LUC7L – LUC7 like, Chlorocebus sabaeus

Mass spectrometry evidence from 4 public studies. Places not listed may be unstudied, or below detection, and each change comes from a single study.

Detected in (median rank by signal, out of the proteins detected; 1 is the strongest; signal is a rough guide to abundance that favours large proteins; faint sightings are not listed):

Vero E6 cells  rank 1200 of 5100 (2 studies, 360 to 2100)
Vero E6 cells (Chlorocebus sabaeus with Severe acute respiratory syndrome coronavirus 2)  rank 1800 of 4400 (3 studies, 680 to 2900)
COS-7 cells  rank 2600 of 7900 (1 study)